## Survival motor neuron protein (SMN1), Homo sapiens (entries 1 to 275 of 550)

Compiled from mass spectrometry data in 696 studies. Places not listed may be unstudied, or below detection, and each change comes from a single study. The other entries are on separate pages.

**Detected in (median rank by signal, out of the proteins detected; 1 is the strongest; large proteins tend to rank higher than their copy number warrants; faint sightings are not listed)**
- Flp-In 293 cells [#710 of 7700 (1 study)]
- HEK293 Flp-In cells [#760 of 8400 (1 study)]
- LP-1 cells [#1000 of 8100 (1 study)]
- OCI-Ly1 cells [#1000 of 7900 (1 study)]
- EGI-1 cells [#920 of 5800 (1 study)]
- LN-229 cells [#670 of 2900 (1 study)]
- SK-N-BE(2)-C cells [#880 of 4700 (1 study)]
- NCI-H660 cells [#1300 of 9500 (1 study)]
- pluripotent stem cells [#1000 of 5600 (1 study)]
- prostate cancer cells [#1200 of 7100 (3 studies, 1100 to 2800)]
- iPSC-derived neurons [#1200 of 7500 (4 studies, 490 to 3000)]
- Flp-In T-REx 293 cells [#1300 of 8300 (1 study)]
- iPSC-derived endothelial cells [#1200 of 6700 (1 study)]
- NCI-H292 cells [#1100 of 6000 (1 study)]
- colon cancer cells [#1200 of 6100 (1 study)]
- MV4-11 cells [#1300 of 6700 (5 studies, 1300 to 3800)]
- lung microvascular endothelial cells [#1100 of 4600 (1 study)]
- OPM-2 cells [#1500 of 8100 (1 study)]
- OVCAR-8 cells [#1300 of 6000 (3 studies, 1300 to 2000)]
- lymphoma cell lines [#1600 of 9100 (1 study)]
- DAOY cells [#1300 of 5900 (2 studies, 980 to 1700)]
- 293T cells (Homo sapiens with Severe acute respiratory syndrome coronavirus 2) [#1500 of 7600 (1 study)]
- cultured breast cell line [#1500 of 6900 (1 study)]
- T-REx-293 cells [#1600 of 7100 (2 studies, 1400 to 1800)]
- KM12SM cells [#1500 of 6700 (1 study)]
- 293T cells [#1600 of 7600 (1 study)]
- brain endothelial cells [#1800 of 8500 (1 study)]
- HMC3 cells [#1700 of 8100 (2 studies, 1000 to 2500)]
- MFM223 and MDA-MB-231 cells [#1600 of 6900 (1 study)]
- glioma stem cells [#1500 of 5300 (2 studies, 1300 to 1600)]
- soleus muscle [#1500 of 5800 (1 study)]
- A1847 cells [#1400 of 4400 (1 study)]
- HEK293T cells (Homo sapiens with Human immunodeficiency virus 1) [#610 of 880 (1 study)]
- KM12C cells [#1700 of 6800 (1 study)]
- lung endothelial cells [#1900 of 8500 (1 study)]
- telencephalic organoids [#1700 of 5900 (1 study)]
- SW620 cells [#1700 of 6500 (5 studies, 1400 to 2100)]
- kidney endothelial cells [#2000 of 8500 (1 study)]
- Huh7 cells (Homo sapiens with Zika virus) [#940 of 1800 (1 study)]
- HEK293A cells [#1500 of 4400 (1 study)]
- SUM159PT cells [#1700 of 5600 (6 studies, 900 to 3100)]
- SK-MEL-239 cells [#1500 of 4700 (1 study)]
- diffuse intrinsic pontine glioma cells [#1300 of 3300 (1 study)]
- Merkel cell carcinoma xenograft tumor (Homo sapiens with Mus musculus) [#2300 of 11000 (1 study)]
- MelJuSo cells [#1600 of 5000 (2 studies, 860 to 2400)]
- cholangiocytes [#2000 of 7500 (1 study)]
- MEL202 R625G-DEG cells [#2000 of 7900 (1 study)]
- JJN-3 cells [#2100 of 8400 (1 study)]
- HD-MB03 cells [#1500 of 4300 (2 studies, 1400 to 1700)]
- induced pluripotent stem cells [#2000 of 7700 (13 studies, middle half 1600 to 2700)]
- LX-2 cells [#2000 of 7300 (2 studies, 1900 to 2000)]
- liver endothelial cells [#2100 of 8400 (1 study)]
- HEK293 cells [#1800 of 6000 (44 studies, middle half 1400 to 2400)]
- H441 cells [#2100 of 7700 (2 studies, 880 to 3300)]
- MOLT-4 cells [#1800 of 5600 (2 studies, 1700 to 1800)]
- MCF7-TR cells [#850 of 1300 (1 study)]
- T-ALL cells [#2100 of 7500 (1 study)]
- endothelial colony forming cells [#2200 of 8300 (1 study)]
- NBL-S cells [#1500 of 3900 (1 study)]
- Huh7 cells (Homo sapiens with Severe acute respiratory syndrome coronavirus 2) [#1900 of 5900 (2 studies, 1600 to 2100)]
- A375R cells [#1800 of 5600 (1 study)]
- H9 embryonic stem cells [#1700 of 4600 (1 study)]
- HCC1937 cells [#1600 of 4100 (1 study)]
- coronary artery endothelial cells [#1700 of 4800 (1 study)]
- SNU-387 cells [#2000 of 6300 (2 studies, 1800 to 2100)]
- hematopoietic stem cells [#1500 of 3500 (1 study)]
- iPSC-derived cardiomyocyte differentiation culture [#1600 of 4400 (1 study)]
- LM3 cells [#1800 of 5300 (1 study)]
- SKOV3-IP1 cells [#2000 of 6300 (1 study)]
- NCI-H929 cells [#2300 of 8500 (1 study)]
- A549 cells (Homo sapiens with Influenza A virus) [#2100 of 7100 (2 studies, 2000 to 2300)]
- aortic endothelial cells [#2300 of 8600 (1 study)]
- A2780 cells [#2200 of 7300 (3 studies, 1000 to 2300)]
- blastocyst [#1900 of 5800 (1 study)]
- MDA-MB-415 cells [#1600 of 4000 (1 study)]
- SNU-C5 cells [#2300 of 8000 (1 study)]
- RPMI-8226 cells [#2000 of 6200 (2 studies, 1600 to 2400)]
- SNU-C5 cells (Homo sapiens with Escherichia coli) [#2500 of 9100 (1 study)]
- LNCaP cells [#2000 of 6000 (5 studies, 720 to 2600)]
- VL-17A cells [#2000 of 6100 (1 study)]
- H1299 cells [#2000 of 5900 (2 studies, 1900 to 2100)]
- MDA-MB-231-LM2 cells [#2000 of 5600 (1 study)]
- LNCaP AI cells [#2200 of 6700 (1 study)]
- SUIT-2.028 cells [#1100 of 1700 (1 study)]
- SCC13 cells [#1800 of 4400 (1 study)]
- ChiPS4 cells [#1700 of 3900 (1 study)]
- Patu-T cells [#1400 of 2800 (1 study)]
- urothelial tumor cells [#1600 of 3700 (1 study)]
- HepG2 cells [#2200 of 7000 (16 studies, middle half 1800 to 2900)]
- trophectoderm-like cells [#2500 of 8600 (1 study)]
- SH-SY5Y cells [#2300 of 7500 (13 studies, middle half 1700 to 3100)]
- neural progenitor cells [#2300 of 7300 (3 studies, 1900 to 3500)]
- SW480 cells [#2300 of 7400 (6 studies, 1600 to 3000)]
- HCT116 cells [#2000 of 5400 (28 studies, middle half 1700 to 2200)]
- A375 cells [#2100 of 6000 (13 studies, middle half 1600 to 2700)]
- cardiac endothelial cells [#2500 of 8400 (1 study)]
- HEK293T cells [#2100 of 5600 (38 studies, middle half 1200 to 2600)]
- intestinal organoid monolayers (Homo sapiens with microbial community) [#2200 of 6300 (1 study)]
- neural stem cells [#2500 of 8400 (2 studies, 2000 to 3100)]
- imBMEP-A cells [#1600 of 3500 (1 study)]
- AC16 cells (Homo sapiens with Severe acute respiratory syndrome coronavirus 2) [#1800 of 4400 (1 study)]
- HLE-B3 cells [#1900 of 4600 (1 study)]
- SF188 cells [#1500 of 2800 (1 study)]
- HT-29 cells [#2600 of 8300 (4 studies, 1300 to 4300)]
- naive pluripotent stem cells [#1900 of 4300 (1 study)]
- Huh7 cells (Homo sapiens with Poliovirus) [#1200 of 1800 (1 study)]
- HUVEC [#2500 of 7500 (4 studies, 670 to 5300)]
- BE(2)-C cells [#2500 of 7400 (1 study)]
- epithelial cells [#1600 of 2900 (1 study)]
- neurons [#2200 of 5800 (1 study)]
- A-498 cells [#2500 of 7400 (1 study)]
- THP-1 cells [#2300 of 5900 (10 studies, middle half 1900 to 3100)]
- melanoma cells [#2500 of 7400 (1 study)]
- neuroblastoma cells [#1500 of 2700 (2 studies, 980 to 2100)]
- SK-N-BE(2) cells [#2400 of 6800 (2 studies, 1400 to 3500)]
- Huh7 xenograft tumor (Homo sapiens with Mus musculus) [#2000 of 4400 (1 study)]
- luminal progenitor cells [#2300 of 5800 (1 study)]
- Jurkat cells [#2400 of 6800 (11 studies, middle half 2000 to 3200)]
- BEAS-2B cells [#2100 of 5100 (2 studies, 1000 to 3300)]
- blood outgrowth endothelial cells [#2700 of 8300 (1 study)]
- HAP1 cells [#2500 of 7100 (11 studies, middle half 1900 to 3200)]
- 2102Ep cells [#1700 of 3200 (1 study)]
- 143B cells [#2000 of 4500 (1 study)]
- NT2-D1 cells [#2100 of 4800 (1 study)]
- embryonic stem cells [#2600 of 7200 (5 studies, 1000 to 5000)]
- HT-1080 cells [#2100 of 5000 (5 studies, 1700 to 3900)]
- urothelial tumoroids [#1900 of 3800 (1 study)]
- MM.1S cells [#2300 of 5600 (8 studies, middle half 1400 to 3600)]
- U2OS cells [#2500 of 6600 (13 studies, middle half 1900 to 3200)]
- BJ-5ta cells [#2400 of 6400 (1 study)]
- EA.hy926 cells [#2700 of 7900 (2 studies, 2400 to 3100)]
- gastric cancer cell lines [#2700 of 7500 (1 study)]
- pericytes (Homo sapiens with Human immunodeficiency virus 1 with Severe acute respiratory syndrome coronavirus 2) [#2500 of 6500 (1 study)]
- pancreatic cancer cells [#2400 of 5900 (2 studies, 2300 to 2500)]
- spleen [#1800 of 3200 (1 study)]
- UM-UC-3 cells [#2200 of 5200 (1 study)]
- pericytes (Homo sapiens with Severe acute respiratory syndrome coronavirus 2) [#2500 of 6500 (1 study)]
- pericytes [#2500 of 6500 (1 study)]
- Huh7 cells (Homo sapiens with MERS coronavirus) [#2600 of 6900 (1 study)]
- double-positive cells [#2400 of 5800 (1 study)]
- SW1990 cells [#2600 of 7000 (1 study)]
- SUP-T1 cells [#1800 of 3100 (1 study)]
- iPSC-derived neuronal cells [#2800 of 7600 (1 study)]
- giant cell tumor of bone cells [#2600 of 7000 (1 study)]
- 1BR3-hTERT cells [#2700 of 7400 (1 study)]
- Huh7 cells [#2700 of 7200 (11 studies, middle half 1300 to 3200)]
- OCI-AML3 cells [#2300 of 5100 (2 studies, 1400 to 3200)]
- Panc-1 cells [#2600 of 6600 (5 studies, 1400 to 2700)]
- AC16 cells [#2600 of 6500 (2 studies, 1800 to 3300)]
- U1 cells (Homo sapiens with Human immunodeficiency virus 1) [#2600 of 6400 (1 study)]
- low-grade serous ovarian carcinoma cell lines [#2400 of 5500 (1 study)]
- CD4+ T cells [#2800 of 7700 (2 studies, 2400 to 3200)]
- HCT-15 cells [#2500 of 5900 (2 studies, 2300 to 2700)]
- PC-3 and PC-3M cells [#1700 of 2600 (1 study)]
- ABC-1 cells [#1900 of 3300 (1 study)]
- BeWo b30 cells [#1900 of 3400 (1 study)]
- OCI cells [#1700 of 2900 (1 study)]
- iPSC-derived midbrain progenitor cells [#2700 of 6700 (1 study)]
- PC-3 cells [#2700 of 6900 (7 studies, 1600 to 4300)]
- LOUCY cells [#2000 of 3600 (1 study)]
- JSQ-3 cells [#1900 of 3300 (1 study)]
- PeTa cells [#2000 of 3700 (1 study)]
- embryoid bodies [#2800 of 7200 (1 study)]
- granulosa cells [#2500 of 5700 (1 study)]
- HMy2.C1R cells [#2900 of 7700 (1 study)]
- NCI-H23 cells [#2600 of 6100 (2 studies, 1300 to 3800)]
- umbilical vein endothelial cells [#2500 of 5900 (2 studies, 1400 to 3700)]
- K562 cells [#2700 of 6900 (15 studies, middle half 2300 to 3000)]
- SK-N-SH cells (Homo sapiens with Severe acute respiratory syndrome coronavirus 2) [#2200 of 4600 (1 study)]
- GSC456 glioblastoma stem cells [#2800 of 7000 (1 study)]
- MEG-01 cells [#2800 of 7300 (2 studies, 2600 to 3100)]
- tumor [#2600 of 6200 (1 study)]
- H460 cells [#2700 of 6500 (1 study)]
- JHOC-5 cells [#2800 of 6900 (2 studies, 2500 to 3100)]
- Caco-2 cells [#2500 of 5700 (4 studies, 2000 to 3400)]
- ALL-SIL cells [#1900 of 3300 (1 study)]
- T47D cells [#2400 of 5200 (6 studies, 1600 to 4500)]
- AML cells [#2600 of 5800 (4 studies, 1700 to 3600)]
- colorectal tumor [#3400 of 10000 (1 study)]
- MCF-7 cells [#2700 of 6400 (21 studies, middle half 2200 to 3200)]
- SK-OV-3 cells [#2300 of 4400 (4 studies, 1100 to 3000)]
- MO3.13 cells [#1900 of 3200 (1 study)]
- WaGa cells (Homo sapiens with Merkel cell polyomavirus) [#2200 of 4200 (1 study)]
- iPSC-derived macrophages [#2900 of 7200 (2 studies, 2300 to 3500)]
- cortical organoids [#2400 of 4900 (2 studies, 2100 to 2700)]
- T24 cells [#3000 of 7700 (2 studies, 2700 to 3300)]
- mesenchymal stem cells [#2900 of 7200 (2 studies, 2500 to 3300)]
- hTERT RPE-1 cells [#3000 of 7800 (2 studies, 2800 to 3200)]
- SW1463 cells [#3200 of 8600 (1 study)]
- A549 cells (Homo sapiens with Human adenovirus C serotype 5) [#2600 of 5600 (1 study)]
- adipose-derived stem cells [#1900 of 3100 (1 study)]
- SaOS-2 cells [#2600 of 5400 (2 studies, 1700 to 3400)]
- chronic lymphocytic leukemia cells [#2200 of 4000 (2 studies, 2000 to 2400)]
- WPMY-1 cells [#1900 of 3100 (1 study)]
- retinal pigment epithelium [#3000 of 7100 (1 study)]
- PSN1 cells [#3300 of 8900 (1 study)]
- KBM-7 cells [#3100 of 7500 (1 study)]
- renal proximal tubular epithelial cells [#2800 of 6400 (1 study)]
- SK-MEL-2 cells [#2900 of 6600 (1 study)]
- hESC-derived organoids [#3000 of 7200 (1 study)]
- QBI-293 cells [#3000 of 7000 (1 study)]
- 2-cell embryo [#2800 of 6100 (1 study)]
- induced neurons [#3100 of 7600 (3 studies, 2900 to 6200)]
- iPSC-derived dopaminergic neurons [#3300 of 8800 (1 study)]
- A673 cells [#2800 of 6300 (1 study)]
- MCF7 and T47D cells [#3100 of 7400 (1 study)]
- iPSC-derived retinal pigment epithelium [#3100 of 7600 (1 study)]
- MDA-MB-231 cells [#2600 of 5100 (25 studies, middle half 2100 to 3300)]
- PEER cells [#2100 of 3400 (1 study)]
- osteosarcoma cells [#3000 of 7100 (1 study)]
- MKL-1 cells (Homo sapiens with Merkel cell polyomavirus) [#2300 of 3900 (1 study)]
- T cells [#2400 of 4400 (3 studies, 1700 to 3000)]
- tonsil [#2500 of 5000 (1 study)]
- kidney tubular epithelial cells [#3500 of 9200 (1 study)]
- fibroblasts (Homo sapiens with human cytomegalovirus) [#2900 of 6600 (1 study)]
- cerebral organoids [#2900 of 6500 (6 studies, 2500 to 4300)]
- HCCLM3 cells [#2800 of 5800 (1 study)]
- CuFi-5 cells [#2200 of 3700 (1 study)]
- pancreatic neuroendocrine neoplasm [#3000 of 7000 (1 study)]
- mobilized peripheral blood CD34+ cells [#3300 of 8300 (1 study)]
- KCNR cells [#3400 of 8700 (1 study)]
- skin fibroblasts [#2600 of 5100 (4 studies, 2400 to 3600)]
- CD34+ hematopoietic stem/progenitor cells [#3100 of 7000 (1 study)]
- Mast97 cells [#3400 of 8700 (1 study)]
- MIA PaCa-2 cells [#2900 of 6100 (7 studies, 1900 to 3500)]
- bone marrow mesenchymal stem cells [#3100 of 7100 (1 study)]
- iPSC-derived midbrain dopaminergic neurons [#3000 of 6800 (2 studies, 2900 to 3200)]
- brain organoids (Homo sapiens with Oropouche virus) [#2700 of 5200 (1 study)]
- BT-474 cells [#2800 of 5800 (4 studies, 2400 to 4000)]
- A549 cells [#3200 of 7300 (18 studies, middle half 2100 to 4200)]
- CD8+ CAR-T cells [#3000 of 6400 (1 study)]
- THP-1 macrophages (Homo sapiens with Vaccinia virus) [#3200 of 7200 (1 study)]
- HK-2 cells [#2500 of 4600 (2 studies, 2400 to 2700)]
- skin tumor [#3000 of 6500 (1 study)]
- NLF cells [#2200 of 3600 (1 study)]
- DKFZ-BT66 cells [#2800 of 5700 (1 study)]
- A431/CCKBR cells [#2200 of 3500 (1 study)]
- Ramos cells [#3100 of 6600 (3 studies, 1400 to 4000)]
- SQ20B cells [#2100 of 3200 (1 study)]
- iPSC-derived astrocytes [#3100 of 6900 (2 studies, 1900 to 4400)]
- BT-549 cells [#2900 of 5900 (4 studies, 1800 to 4400)]
- WM239A cells [#3200 of 7200 (1 study)]
- MOLM-13 cells [#3300 of 7600 (2 studies, 2800 to 3800)]
- NCI-H2030 cells [#3000 of 6200 (1 study)]
- leukemic stem/progenitor cells [#3400 of 7800 (1 study)]
- SCC61 cells [#2200 of 3300 (1 study)]
- A549 cells (Homo sapiens with Severe acute respiratory syndrome coronavirus 2) [#2900 of 6000 (2 studies, 1500 to 4400)]
- MAST109 cells [#3600 of 8700 (1 study)]
- lung adenocarcinoma cells [#3200 of 7100 (2 studies, 2300 to 4100)]
- RD cells [#3400 of 7700 (2 studies, 3000 to 3700)]
- SK-MEL-147 cells [#3400 of 8000 (1 study)]
- glioblastoma cells [#3200 of 6800 (4 studies, 1300 to 4400)]
- KG-1 cells [#3000 of 6000 (1 study)]
- aortic smooth muscle cells [#2800 of 5300 (1 study)]
- HaCaT cells [#3500 of 8400 (3 studies, 3100 to 3500)]
- OVSAHO cells [#2700 of 5000 (1 study)]
- AGS cells [#2800 of 5300 (3 studies, 2700 to 3100)]
- NT2 cells [#3000 of 6100 (2 studies, 1400 to 4600)]
- Huh7 cells (Homo sapiens with SARS coronavirus) [#3100 of 6500 (1 study)]
- SIG-M5 cells [#3000 of 5800 (1 study)]
- OV81.2 cells [#3300 of 7200 (1 study)]
- SK-MEL-28 cells [#4100 of 11000 (1 study)]
- RKO cells [#3100 of 5900 (7 studies, 1900 to 3700)]
- HMEC-1 cells [#2300 of 3300 (1 study)]
- DLD-1 cells [#3500 of 7800 (4 studies, 1500 to 4200)]
- HUVEC-CS cells [#3100 of 5900 (1 study)]
- IMR-90 cells [#3700 of 8500 (1 study)]
- IGROV1 cells [#2900 of 5200 (1 study)]
- SW48 cells [#2300 of 3400 (1 study)]
- GP2d cells [#3200 of 6200 (1 study)]
- HFFF-TERT fibroblasts (Homo sapiens with human cytomegalovirus) [#3000 of 5800 (1 study)]
- keratinocytes [#2700 of 4600 (2 studies, 2500 to 3000)]
- AMO-1 cells [#2500 of 3900 (2 studies, 1800 to 3300)]
- BT-20 cells [#3100 of 6000 (2 studies, 1200 to 5100)]
- SK-BR-3 cells [#3100 of 5700 (2 studies, 3000 to 3100)]